Title: SCRN2, Secernin-2, Homo sapiens (entries 1 to 272 of 545)

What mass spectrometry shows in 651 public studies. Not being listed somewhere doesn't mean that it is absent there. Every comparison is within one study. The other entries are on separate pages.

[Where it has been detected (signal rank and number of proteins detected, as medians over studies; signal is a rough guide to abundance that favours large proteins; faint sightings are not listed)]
- iPSC-derived midbrain progenitor cells [no. 240 of 6700 (1 study)]
- jejunal mucosa [no. 520 of 6400 (1 study)]
- jejunal enterocytes [no. 660 of 6200 (1 study)]
- interventricular septum [no. 740 of 5400 (1 study)]
- 2-cell embryo [no. 780 of 6100 (1 study)]
- germinal vesicle oocytes [no. 850 of 6000 (1 study)]
- type 2 skeletal muscle fibers [no. 480 of 1900 (1 study)]
- HCA2 fibroblasts [no. 530 of 2000 (1 study)]
- type 1 skeletal muscle fibers [no. 530 of 1900 (1 study)]
- kidney tubulointerstitium [no. 1000 of 6800 (1 study)]
- lens [no. 390 of 980 (1 study)]
- Caco-2 cells [no. 920 of 5200 (5 studies, 330 to 3900)]
- myocardium [no. 690 of 2800 (1 study)]
- jejunal enteroids [no. 1100 of 6700 (1 study)]
- subcutaneous adipose tissue [no. 760 of 3100 (4 studies, 260 to 1200)]
- lymph node [no. 640 of 2000 (1 study)]
- blood [no. 690 of 2200 (2 studies, 580 to 800)]
- articular chondrocytes [no. 1300 of 7200 (1 study)]
- kidney cortex [no. 1000 of 4600 (2 studies, 640 to 1400)]
- mobilized peripheral blood CD34+ cells [no. 1400 of 8300 (1 study)]
- visceral adipose tissue [no. 730 of 2300 (3 studies, 300 to 950)]
- dental pulp [no. 460 of 870 (1 study)]
- left ventricle myocardium [no. 820 of 2700 (2 studies, 710 to 940)]
- cartilage chondrocytes [no. 930 of 3100 (1 study)]
- tear fluid and conjunctival cells [no. 570 of 1100 (1 study)]
- vertebra bone marrow [no. 1300 of 5400 (1 study)]
- kidney [no. 930 of 2800 (8 studies, middle half 710 to 980)]
- skin mast cells [no. 960 of 2900 (1 study)]
- tear fluid [no. 880 of 2400 (5 studies, 670 to 1400)]
- lung microvascular endothelial cells [no. 1200 of 4600 (1 study)]
- OPM-2 cells [no. 1700 of 8100 (1 study)]
- pelvis bone marrow [no. 1400 of 5500 (1 study)]
- breast [no. 1500 of 5900 (3 studies, 1400 to 2900)]
- 3D intestinal model (Homo sapiens with Entamoeba histolytica) [no. 680 of 1200 (1 study)]
- LP-1 cells [no. 1800 of 8100 (1 study)]
- hepatocytes [no. 1200 of 3500 (7 studies, 830 to 2500)]
- skull bone marrow [no. 1300 of 4300 (1 study)]
- liver [no. 1400 of 4800 (18 studies, middle half 1200 to 1900)]
- mammary xenograft tumor (Homo sapiens with Mus musculus) [no. 1800 of 8100 (1 study)]
- cardiac microtissues [no. 1100 of 2800 (1 study)]
- right ventricle myocardium [no. 1100 of 2600 (1 study)]
- adipocytes [no. 1300 of 3700 (2 studies, 650 to 1900)]
- left atrium [no. 1600 of 5300 (1 study)]
- exocrine pancreas [no. 1600 of 5800 (2 studies, 1500 to 1800)]
- sweat [no. 660 of 940 (1 study)]
- right atrium [no. 1600 of 5200 (2 studies, 1400 to 1800)]
- intestinal organoid monolayers (Homo sapiens with microbial community) [no. 1800 of 6300 (1 study)]
- blastocyst [no. 1700 of 5800 (1 study)]
- adipose tissue mast cells [no. 1200 of 3000 (1 study)]
- primary hepatocytes [no. 1600 of 4900 (3 studies, 870 to 1800)]
- skin [no. 1300 of 3400 (7 studies, 1000 to 3200)]
- myoblasts [no. 1300 of 3400 (1 study)]
- thyroid gland [no. 1500 of 4100 (2 studies, 1100 to 1900)]
- glomerulus [no. 1300 of 2900 (2 studies)]
- sperm [no. 1700 of 5000 (4 studies, 1100 to 2600)]
- brown adipocytes [no. 1300 of 3100 (1 study)]
- upper respiratory tract swabs (Homo sapiens with Severe acute respiratory syndrome coronavirus 2) [no. 840 of 1200 (1 study)]
- dermal interstitial fluid [no. 860 of 1300 (1 study)]
- infrarenal aorta [no. 1200 of 2300 (1 study)]
- right atrial appendage [no. 1500 of 3900 (1 study)]
- pancreas [no. 1700 of 4500 (5 studies, 1500 to 4300)]
- LPS141 cells [no. 2000 of 6600 (1 study)]
- myoblasts (Homo sapiens with Zika virus) [no. 1400 of 3300 (1 study)]
- CD34+ hematopoietic stem/progenitor cells [no. 2100 of 7000 (1 study)]
- MCF7-TR cells [no. 1400 of 3100 (1 study)]
- skeletal muscle [no. 1300 of 2700 (11 studies, middle half 1100 to 1700)]
- thyroid [no. 1100 of 1900 (3 studies, 810 to 1200)]
- CA1 region of hippocampus [no. 1800 of 5300 (1 study)]
- leukemic stem/progenitor cells [no. 2200 of 7800 (1 study)]
- urinary bladder [no. 1700 of 4600 (1 study)]
- skull [no. 1700 of 4200 (2 studies, 1400 to 1900)]
- heart [no. 1700 of 4200 (3 studies, 1400 to 2700)]
- brainstem [no. 1600 of 4000 (1 study)]
- thoracic aorta [no. 2100 of 6800 (1 study)]
- iris [no. 1400 of 2800 (1 study)]
- bronchoalveolar lavage fluid [no. 1200 of 2000 (3 studies, 760 to 2700)]
- LS1034 cells [no. 2300 of 7900 (1 study)]
- Ramos cells [no. 2100 of 6600 (3 studies, 1800 to 3100)]
- neutrophils [no. 1600 of 3900 (2 studies, 1500 to 1800)]
- trigeminal ganglion [no. 1300 of 2300 (1 study)]
- dermis [no. 1300 of 2500 (2 studies, 880 to 1800)]
- choroid plexus organoids [no. 2100 of 6300 (1 study)]
- LM3 cells [no. 2000 of 5300 (1 study)]
- colon mucosa [no. 1800 of 4200 (3 studies, 1700 to 2800)]
- OECM-1 cells [no. 2300 of 6700 (1 study)]
- Patu-T cells [no. 1500 of 2800 (1 study)]
- medulloblastoma tumor [no. 2500 of 8300 (1 study)]
- blood neutrophils [no. 1900 of 4400 (2 studies, 1700 to 2000)]
- left ventricle [no. 2000 of 5000 (5 studies, 1500 to 2400)]
- prostate cancer organoids [no. 2400 of 7100 (1 study)]
- stem cell-derived cardiomyocyte aggregates [no. 1800 of 4000 (1 study)]
- synovial fibroblasts [no. 2200 of 6000 (1 study)]
- pelvis [no. 2100 of 5400 (1 study)]
- soleus muscle [no. 2000 of 4700 (2 studies, 1200 to 2800)]
- A549-hACE2 cells [no. 2400 of 6700 (1 study)]
- endometrium [no. 1800 of 4000 (1 study)]
- naive T cells [no. 2200 of 5400 (1 study)]
- adrenal gland [no. 2300 of 6300 (3 studies, 2000 to 3500)]
- cultured adipocytes [no. 2300 of 6000 (1 study)]
- myotubes [no. 2100 of 4800 (1 study)]
- brainstem organoids [no. 1600 of 3000 (1 study)]
- Caco-2 cells (Homo sapiens with Severe acute respiratory syndrome coronavirus 2) [no. 2100 of 5100 (4 studies, 1600 to 3900)]
- CD8+ T cell clones [no. 1600 of 2800 (1 study)]
- pancreatic neuroendocrine neoplasm [no. 2500 of 7000 (1 study)]
- bone marrow mesenchymal stromal cells [no. 2300 of 5800 (1 study)]
- umbilical vein endothelial cells [no. 2300 of 5900 (3 studies, 1900 to 3500)]
- hepatocyte spheroids [no. 1700 of 3200 (3 studies, 1600 to 1900)]
- medulla oblongata [no. 1600 of 2900 (1 study)]
- retina [no. 1900 of 4100 (2 studies, 1200 to 2700)]
- perirhinal cortex [no. 2100 of 4900 (1 study)]
- mesenchymal stem cells [no. 2200 of 5400 (2 studies, 2000 to 2500)]
- A549-hACE2 cells (Homo sapiens with Severe acute respiratory syndrome coronavirus 2) [no. 2500 of 6700 (1 study)]
- enteroids [no. 2400 of 6300 (1 study)]
- SW480 cells [no. 2700 of 7900 (5 studies, 2400 to 4200)]
- pheochromocytoma cells [no. 1800 of 3600 (1 study)]
- mitral valve [no. 1700 of 3000 (1 study)]
- meningioma [no. 1400 of 2100 (1 study)]
- bone marrow plasma cells [no. 2400 of 5900 (1 study)]
- limbal epithelial stem cells [no. 2000 of 4100 (1 study)]
- olfactory bulb [no. 1600 of 2700 (1 study)]
- cardiac organoids [no. 2200 of 5200 (2 studies, 2100 to 2300)]
- entorhinal cortex [no. 2100 of 4800 (1 study)]
- synovial membrane [no. 2600 of 7000 (1 study)]
- ovary [no. 1900 of 3600 (2 studies, 1100 to 2600)]
- glioma stem cells [no. 2900 of 8500 (2 studies, 1300 to 4400)]
- skin organoid epidermis [no. 2600 of 7100 (1 study)]
- Merkel cell carcinoma xenograft tumor (Homo sapiens with Mus musculus) [no. 3200 of 11000 (1 study)]
- NCI-H2030 cells [no. 2500 of 6200 (1 study)]
- platelets [no. 1900 of 3800 (2 studies, 1200 to 2700)]
- skin tumor [no. 2500 of 6500 (1 study)]
- exocrine pancreas parenchyma [no. 2400 of 5900 (1 study)]
- MNT-1 cells [no. 2400 of 5800 (2 studies, 2300 to 2500)]
- placenta [no. 1600 of 2500 (1 study)]
- vertebra [no. 2400 of 5700 (1 study)]
- melanoma [no. 2700 of 7300 (3 studies, 1800 to 4000)]
- heart left ventricle [no. 2100 of 4300 (4 studies, 940 to 2900)]
- microglia [no. 2700 of 7200 (1 study)]
- meninges [no. 1800 of 3100 (1 study)]
- kidney organoids [no. 2000 of 3800 (2 studies, 1600 to 2400)]
- DU145 cells [no. 2500 of 6200 (2 studies, 2400 to 2700)]
- dental pulp stem cells [no. 2100 of 4400 (1 study)]
- aortic valve [no. 2000 of 3800 (1 study)]
- QH cells [no. 1900 of 3500 (1 study)]
- olfactory mucosa [no. 1900 of 3300 (1 study)]
- femoral artery [no. 2000 of 3600 (1 study)]
- LS174T cells [no. 2500 of 6000 (1 study)]
- tumor pericytes [no. 2500 of 5600 (1 study)]
- mature monocyte-derived dendritic cells (Homo sapiens with human herpesvirus 1) [no. 2000 of 3800 (1 study)]
- lung tumor [no. 2700 of 6600 (3 studies, 290 to 4300)]
- colon [no. 2200 of 4600 (4 studies, 1200 to 4200)]
- skin fibroblasts [no. 2400 of 5100 (4 studies, 1700 to 5000)]
- memory T cells [no. 2500 of 5500 (1 study)]
- pancreatic islets [no. 2300 of 4700 (3 studies, 1900 to 2600)]
- liver metastasis [no. 2800 of 7000 (1 study)]
- placenta barrier model [no. 2800 of 7000 (1 study)]
- lung adenocarcinoma cells [no. 2800 of 7100 (2 studies, 1800 to 3900)]
- MDA-MB-415 cells [no. 2100 of 4000 (1 study)]
- SW1463 cells [no. 3100 of 8600 (1 study)]
- anterior lens capsule [no. 2500 of 5500 (1 study)]
- kidney tubules [no. 2400 of 5000 (1 study)]
- muscle-tendon tissue [no. 1900 of 3000 (1 study)]
- CD3+ T cells [no. 1900 of 3100 (1 study)]
- HFFF2 cells [no. 2800 of 6700 (1 study)]
- H460 cells [no. 2800 of 6500 (1 study)]
- bone marrow stromal stem cells [no. 2100 of 3700 (1 study)]
- BeWo b30 cells [no. 2200 of 4000 (1 study)]
- pancreatic stellate cells [no. 2300 of 4200 (1 study)]
- ACHN cells [no. 2000 of 3400 (1 study)]
- meibomian gland carcinoma cells [no. 2100 of 3800 (1 study)]
- monocyte-derived mature dendritic cells (Homo sapiens with Human alphaherpesvirus 1) [no. 2200 of 3900 (1 study)]
- A549 cells (Homo sapiens with Influenza B virus) [no. 2600 of 5300 (1 study)]
- chronic lymphocytic leukemia cells [no. 2000 of 3400 (2 studies, 1700 to 2400)]
- A-498 cells [no. 2600 of 5300 (2 studies, 2100 to 3000)]
- cytotrophoblast progenitor cells [no. 1900 of 2900 (1 study)]
- organotypic epidermis [no. 2900 of 6700 (1 study)]
- breast tumor [no. 2700 of 5800 (2 studies, 2600 to 2700)]
- medulloblastoma [no. 3100 of 7700 (2 studies, 2500 to 3700)]
- MFM223 and MDA-MB-231 cells [no. 2900 of 6900 (1 study)]
- intestinal epithelial cell monolayers [no. 2600 of 5500 (1 study)]
- bronchial epithelial cells [no. 2600 of 5500 (1 study)]
- cerebral cortex [no. 2700 of 5600 (3 studies, 2300 to 2900)]
- brain [no. 2600 of 5100 (3 studies, 1300 to 3100)]
- bronchial epithelial cells (Homo sapiens with Severe acute respiratory syndrome-related coronavirus) [no. 2700 of 5400 (1 study)]
- nasal epithelium ALI culture [no. 2400 of 4300 (1 study)]
- colorectal adenoma [no. 2600 of 5200 (2 studies)]
- cerebral organoids [no. 3000 of 6800 (5 studies, 1000 to 5000)]
- MDA-MB-468 cells [no. 3400 of 8800 (2 studies, 2600 to 4200)]
- tonsil [no. 2600 of 5000 (1 study)]
- pericytes [no. 3000 of 6500 (1 study)]
- A2780 cells [no. 3100 of 7300 (1 study)]
- hTERT RPE-1 cells [no. 3200 of 7800 (2 studies, 1700 to 4700)]
- Burkitt lymphoma tumor [no. 2600 of 4900 (1 study)]
- Capan-2 cells [no. 2600 of 4900 (1 study)]
- HMy2.C1R cells [no. 3200 of 7700 (1 study)]
- NCI-H292 cells [no. 2900 of 6000 (1 study)]
- LOUCY cells [no. 2200 of 3600 (1 study)]
- substantia nigra [no. 2700 of 5200 (1 study)]
- SaOS-2 cells [no. 3100 of 7000 (1 study)]
- OV81.2 cells [no. 3100 of 7200 (1 study)]
- LS180 cells [no. 3900 of 11000 (1 study)]
- cervical squamous cell carcinoma cells [no. 3000 of 6300 (1 study)]
- iPSC-derived cardiomyocytes [no. 3000 of 6400 (4 studies, 2300 to 4800)]
- liver spheroids [no. 2900 of 5900 (1 study)]
- HCC1937 cells [no. 2400 of 4100 (1 study)]
- MM.1S cells [no. 2900 of 6100 (6 studies, 1900 to 3800)]
- stratum corneum [no. 2200 of 3500 (1 study)]
- A549 cells [no. 3200 of 7200 (19 studies, middle half 2300 to 3800)]
- colon organoids [no. 3300 of 7500 (1 study)]
- iPSC-derived cardiomyocyte differentiation culture [no. 2500 of 4400 (1 study)]
- nasal epithelium ALI culture (Homo sapiens with Severe acute respiratory syndrome coronavirus 2) [no. 2500 of 4300 (1 study)]
- bronchial epithelial cells (Homo sapiens with Severe acute respiratory syndrome coronavirus 2) [no. 2800 of 5400 (1 study)]
- SKOV3-IP1 cells [no. 3000 of 6300 (1 study)]
- patient-derived glioblastoma cells [no. 2400 of 4100 (1 study)]
- dermal fibroblasts [no. 2900 of 5700 (4 studies, 1700 to 4000)]
- hippocampus [no. 2600 of 4700 (2 studies, 2400 to 2900)]
- lung [no. 2900 of 5800 (5 studies, 1900 to 4600)]
- ileum [no. 2300 of 3500 (1 study)]
- cultured cancer cells [no. 3500 of 8300 (1 study)]
- GP2d cells [no. 3000 of 6200 (1 study)]
- NB1 cells [no. 3500 of 8300 (2 studies, 3400 to 3600)]
- esophagus [no. 2900 of 5800 (3 studies, 1100 to 3100)]
- iPSC-derived myoblasts [no. 2900 of 5700 (1 study)]
- stem cell-derived islets [no. 2700 of 4700 (1 study)]
- iPSC-derived dopaminergic neurons [no. 3600 of 8800 (1 study)]
- retinal pigment epithelium [no. 3300 of 7100 (1 study)]
- iPSC-derived astrocytes (Homo sapiens with JC polyomavirus) [no. 3400 of 7600 (1 study)]
- A375 cells [no. 3000 of 6000 (6 studies, 2300 to 4500)]
- T24 cells [no. 3500 of 7700 (2 studies, 3100 to 3800)]
- U2OS cells [no. 3000 of 6000 (12 studies, middle half 2200 to 4300)]
- CaOV3 cells [no. 2800 of 5000 (1 study)]
- spleen [no. 2200 of 3200 (1 study)]
- honeycomb cyst airway [no. 2400 of 3500 (1 study)]
- PEER cells [no. 2300 of 3400 (1 study)]
- lentoid bodies [no. 3700 of 8700 (1 study)]
- pancreatic tumor [no. 3600 of 8200 (2 studies, 2200 to 5000)]
- HaCaT cells [no. 3800 of 9000 (2 studies, 3700 to 3800)]
- monocytes [no. 2500 of 3900 (1 study)]
- prefrontal cortex [no. 2800 of 5100 (2 studies, 1000 to 4700)]
- pancreatic duct-like organoids [no. 2800 of 5000 (2 studies, 2400 to 3200)]
- HCT116 cells [no. 3200 of 6300 (17 studies, middle half 2500 to 4000)]
- HFFF-TERT fibroblasts (Homo sapiens with Human betaherpesvirus 5) [no. 3600 of 7800 (1 study)]
- pericytes (Homo sapiens with Severe acute respiratory syndrome coronavirus 2) [no. 3200 of 6500 (1 study)]
- iPSC-derived midbrain dopaminergic neurons [no. 3300 of 6800 (2 studies, 2600 to 4000)]
- ovarian tumor [no. 3500 of 7300 (3 studies, 2200 to 3700)]
- skin-derived mast cells [no. 2600 of 4100 (1 study)]
- osteoblasts [no. 3400 of 7100 (1 study)]
- A549-ACE2 cells (Homo sapiens with Severe acute respiratory syndrome-related coronavirus) [no. 3100 of 5700 (1 study)]
- T cells [no. 2900 of 5300 (2 studies, 2800 to 3100)]
- pericytes (Homo sapiens with Human immunodeficiency virus 1 with Severe acute respiratory syndrome coronavirus 2) [no. 3300 of 6500 (1 study)]
- colorectal tumor [no. 4100 of 10000 (1 study)]
- Jurkat cells [no. 3500 of 7200 (8 studies, middle half 2400 to 4200)]
- KGN cells [no. 2800 of 4600 (2 studies, 2700 to 2800)]
- PSN1 cells [no. 3900 of 8900 (1 study)]
- HT-1080 cells [no. 2900 of 5000 (5 studies, 2600 to 4900)]
- A431 cells [no. 3600 of 7900 (1 study)]
- white matter [no. 3000 of 5200 (2 studies, 1900 to 4000)]
- OVSAHO cells [no. 2900 of 5000 (1 study)]
- rectal cancer [no. 2600 of 4000 (1 study)]
- HUVEC [no. 3800 of 8500 (3 studies, 3400 to 5100)]
- bone marrow mesenchymal stem cells [no. 3100 of 5500 (2 studies, 2600 to 3500)]
- SK-OV-3 cells [no. 2900 of 4800 (3 studies, 1900 to 3000)]
- keratinocytes [no. 2600 of 4000 (3 studies, 2200 to 2700)]
- colon goblet cells [no. 3400 of 6800 (1 study)]
- PC-3 cells [no. 3600 of 7500 (5 studies, 2800 to 4500)]
- HEK293T cells [no. 3600 of 7300 (17 studies, middle half 3000 to 4400)]
- frontal cortex [no. 3100 of 5500 (2 studies, 2400 to 3800)]
- dentate gyrus [no. 3000 of 4900 (1 study)]
- MCF10A cells [no. 3600 of 7400 (3 studies, 2600 to 4400)]
- A549 cells (Homo sapiens with Influenza A virus) [no. 3600 of 7100 (4 studies, 2800 to 4600)]
- transplanted colon organoids [no. 3500 of 6700 (1 study)]
- BT-20 cells [no. 2700 of 4000 (1 study)]
- pancreatic stroma [no. 3100 of 5300 (1 study)]